Bulk proteome of human FFPE colorectal adenomas with high-grade dysplasia that did not recur [1-323 of 5177]

Whole sections of formalin-fixed, paraffin-embedded colorectal adenomas were scraped, digested and measured as 50 ng of unfractionated lysate. The adenomas came from male patients and all showed high-grade dysplasia at removal. These patients had no further neoplasm in the ten years after resection. Adenomas are benign precursors from which most colorectal cancers arise.

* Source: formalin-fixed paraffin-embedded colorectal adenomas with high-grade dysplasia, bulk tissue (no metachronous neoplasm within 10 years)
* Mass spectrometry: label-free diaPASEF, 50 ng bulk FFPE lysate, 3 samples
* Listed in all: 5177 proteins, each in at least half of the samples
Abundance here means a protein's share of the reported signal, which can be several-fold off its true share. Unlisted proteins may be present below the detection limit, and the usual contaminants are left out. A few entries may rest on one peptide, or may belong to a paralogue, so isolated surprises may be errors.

H2AZ1: 45000 ppm; ACTB: 22000 ppm; H4C1: 19000 ppm; H2BC1: 15000 ppm; S100A6: 13000 ppm; ALB: 13000 ppm; HBA2: 10000 ppm; KRT18: 10000 ppm; HBB: 8900 ppm; KRT8: 7500 ppm; HBA1: 7400 ppm; H1-4: 6000 ppm.
HSPA1A: 5800 ppm; H3-7: 5700 ppm; ACTG2: 5600 ppm; AGR2: 5100 ppm; COL1A1: 5000 ppm; TPM4: 4100 ppm; CKB: 4000 ppm; ATP5F1B: 4000 ppm; VIM: 3800 ppm; HSP90AB1: 3700 ppm; PPIA: 3700 ppm; HNRNPA2B1: 3600 ppm.
H2BC18: 3500 ppm; UBC: 3400 ppm; COL1A2: 3300 ppm; H1-5: 3200 ppm; LGALS4: 3200 ppm; PDIA3: 3100 ppm; KRT19: 3000 ppm; ACTBL2: 2900 ppm; EEF2: 2900 ppm; LDHA: 2900 ppm; HSPA5: 2800 ppm; FABP1: 2700 ppm.
PRDX5: 2700 ppm; HSPE1: 2600 ppm; HNRNPK: 2600 ppm; TMSB4X: 2500 ppm; LMNB1: 2500 ppm; PKM: 2500 ppm; GAPDH: 2500 ppm; ATP5F1A: 2500 ppm; HSP90B1: 2500 ppm; TUBB: 2500 ppm; TUFM: 2400 ppm; MT-CO2: 2300 ppm.
FCGBP: 2300 ppm; ANXA2: 2300 ppm; NONO: 2300 ppm; AFG2B: 2300 ppm; CKMT1A: 2200 ppm; TXN: 2200 ppm; PFN1: 2200 ppm; EPPK1: 2200 ppm; COL3A1: 2200 ppm; S100P: 2200 ppm; TUBB4B: 2100 ppm; HSPD1: 2100 ppm.
HSPA8: 2100 ppm; TPI1: 2100 ppm; HNRNPC: 2000 ppm; MYL12A: 2000 ppm; CEACAM5: 2000 ppm; TUBA1B: 2000 ppm; TGFBI: 1900 ppm; IDH1: 1900 ppm; CALM2: 1800 ppm; ANXA4: 1800 ppm; RPL7: 1800 ppm; CFL1: 1800 ppm.
PRDX1: 1800 ppm; RPL15: 1800 ppm; MYL6: 1700 ppm; ARF1: 1700 ppm; LMNA: 1700 ppm; HNRNPA1: 1700 ppm; TUBA4A: 1700 ppm; CLIC1: 1700 ppm; RPL27A: 1700 ppm; HBD: 1700 ppm; YWHAE: 1600 ppm; IGKV3D-11: 1600 ppm.
ALDOA: 1600 ppm; YWHAZ: 1600 ppm; MPHOSPH9: 1600 ppm; ACTN4: 1600 ppm; RPL31: 1600 ppm; ETHE1: 1500 ppm; MYL6B: 1500 ppm; RPS6: 1500 ppm; H2AC4: 1500 ppm; RPS14: 1500 ppm; ENO1: 1400 ppm; H1-2: 1400 ppm.
RPS8: 1400 ppm; RPL18: 1400 ppm; RPL23A: 1400 ppm; RPL10A: 1400 ppm; KRT20: 1400 ppm; RPL13: 1300 ppm; ATP1A1: 1300 ppm; IGHA1: 1300 ppm; CALM1: 1300 ppm; DSP: 1300 ppm; RPSA: 1300 ppm; TUBA3E: 1200 ppm.
RPL6: 1200 ppm; EIF4A2: 1200 ppm; LDHB: 1200 ppm; HNRNPU: 1200 ppm; RPS9: 1200 ppm; EEF1A1P5: 1200 ppm; SRSF4: 1100 ppm; PGK1: 1100 ppm; SRSF3: 1100 ppm; LASP1: 1100 ppm; HSPA2: 1100 ppm; ALDH2: 1100 ppm.
RPL24: 1100 ppm; SRI: 1100 ppm; VCP: 1100 ppm; RAC1: 1100 ppm; RPL3: 1100 ppm; RPS25: 1100 ppm; POTEI: 1100 ppm; CLCA1: 1100 ppm; RPS3: 1100 ppm; EEF1G: 1100 ppm; GMDS: 1100 ppm; RPS18: 1100 ppm.
CDH17: 1100 ppm; TKT: 1100 ppm; H2BC20P: 1100 ppm; DDX5: 1000 ppm; PPA1: 1000 ppm; GOT2: 1000 ppm; PPIB: 1000 ppm; MYH9: 1000 ppm; RPS2: 1000 ppm; S100A11: 1000 ppm; COL6A3: 1000 ppm; COL6A1: 1000 ppm.
ANXA5: 1000 ppm; FLNA: 1000 ppm; ATP1B1: 1000 ppm; DDX39A: 990 ppm; HSPA9: 990 ppm; RPS28: 990 ppm; UBE2N: 990 ppm; PHB2: 990 ppm; TPM1: 980 ppm; PHB1: 980 ppm; HMGCS2: 970 ppm; SH3BGRL3: 960 ppm.
NCL: 960 ppm; RPL19: 950 ppm; RAN: 950 ppm; RAB1A: 950 ppm; DES: 950 ppm; RPS26: 950 ppm; RTN4: 940 ppm; SLC25A3: 940 ppm; HSP90AA1: 940 ppm; AK2: 930 ppm; RPL22: 930 ppm; SET: 930 ppm.
FABP5: 930 ppm; TAGLN2: 920 ppm; ORM1: 920 ppm; SYNCRIP: 920 ppm; TXNDC5: 910 ppm; NPM1: 910 ppm; TMEM63A: 900 ppm; PIGR: 900 ppm; GPI: 880 ppm; TPM3: 880 ppm; CNDP2: 870 ppm; GSN: 870 ppm.
RPL26: 870 ppm; HNRNPA3: 860 ppm; PDIA6: 860 ppm; PRDX6: 860 ppm; PDLIM1: 860 ppm; LCP1: 860 ppm; AHCY: 850 ppm; RPL35A: 850 ppm; TAGLN: 850 ppm; RPS5: 850 ppm; IQGAP1: 840 ppm; HNRNPF: 830 ppm.
YWHAB: 830 ppm; SELENBP1: 820 ppm; CA1: 820 ppm; RPS13: 820 ppm; MDH2: 820 ppm; FAU: 820 ppm; PLEC: 820 ppm; CCT8: 810 ppm; TSPAN8: 810 ppm; PSMA4: 800 ppm; UQCRC1: 800 ppm; YWHAG: 790 ppm.
DDAH1: 790 ppm; AK3: 780 ppm; ARPC3: 780 ppm; XRCC5: 770 ppm; RACK1: 770 ppm; IGHG1: 760 ppm; FGA: 760 ppm; MACROH2A1: 750 ppm; RAB10: 750 ppm; APOA1: 750 ppm; FUS: 750 ppm; SERPINB1: 740 ppm.
RHOA: 740 ppm; RPS3A: 730 ppm; ACAA2: 730 ppm; RPL4: 720 ppm; RPL12: 720 ppm; EZR: 720 ppm; MDH1: 720 ppm; STIP1: 720 ppm; ANP32A: 710 ppm; S100A10: 710 ppm; FBXO38: 710 ppm; RPS16: 710 ppm.
HNRNPM: 710 ppm; PA2G4: 700 ppm; FBLL1: 690 ppm; HMGB1: 690 ppm; CS: 690 ppm; MVP: 680 ppm; SPTBN1: 680 ppm; MSN: 670 ppm; RPS21: 670 ppm; NDRG1: 670 ppm; GSTO1: 670 ppm; PDCD6IP: 660 ppm.
RPL8: 660 ppm; VCL: 660 ppm; DAD1: 660 ppm; SUB1: 660 ppm; DHX9: 640 ppm; COL6A2: 640 ppm; CANX: 640 ppm; GNAI3: 640 ppm; GNB4: 630 ppm; CAP1: 630 ppm; GANAB: 630 ppm; RPL35: 630 ppm.
HMGA1: 620 ppm; RPS11: 620 ppm; PRDX2: 620 ppm; LGALS3: 610 ppm; ACP1: 610 ppm; ATP5F1D: 610 ppm; COX5B: 610 ppm; RPS19: 610 ppm; MYH11: 600 ppm; CTSD: 600 ppm; SRSF7: 600 ppm; SNRPD3: 600 ppm.
S100A4: 600 ppm; LAMP1: 590 ppm; HLA-C: 590 ppm; MFHAS1: 590 ppm; CLTC: 590 ppm; DDOST: 590 ppm; SPATA20: 580 ppm; RBMX: 580 ppm; PCBP1: 580 ppm; HADH: 580 ppm; EPX: 570 ppm; CAND1: 570 ppm.
LMNB2: 570 ppm; ANXA3: 560 ppm; DECR1: 560 ppm; PLP2: 560 ppm; TMPO: 560 ppm; LGALS1: 560 ppm; PPP3CC: 560 ppm; NOL11: 560 ppm; CCT4: 560 ppm; ACTN1: 550 ppm; SPTAN1: 550 ppm; PSME2: 550 ppm.
SOD2: 550 ppm; RPL34: 550 ppm; MTCL1: 550 ppm; ASS1: 550 ppm; P4HB: 540 ppm; ATP5PO: 540 ppm; SQOR: 540 ppm; HADHB: 540 ppm; EPB41L3: 540 ppm; RAB25: 540 ppm; AGAP2: 540 ppm; SETX: 540 ppm.
MYH14: 530 ppm; VDAC1: 530 ppm; H2BC12: 530 ppm; YWHAH: 530 ppm; RPS7: 530 ppm; UBE2V2: 530 ppm; UQCRFS1: 530 ppm; RAP1A: 530 ppm; TST: 530 ppm; EIF4A3: 530 ppm; PSMB1: 520 ppm; COPB2: 520 ppm.
PRDX3: 520 ppm; RPN1: 520 ppm; CCT3: 510 ppm; RAB11B: 510 ppm; ETFB: 510 ppm; ATP5PB: 510 ppm; COX4I1: 510 ppm; GDI1: 510 ppm; CPNE3: 510 ppm; MGST2: 500 ppm; PYGM: 500 ppm.

The list mixes epithelial proteins such as keratins 8, 18 and 19, AGR2, galectin-4 and FABP1 with stromal and smooth-muscle proteins such as type I collagen, vimentin and smooth-muscle gamma-actin, as expected for bulk tissue. Hemoglobin and albumin rank high because the sections contain blood and interstitial fluid. Histones lead the list, which is common in archival FFPE material.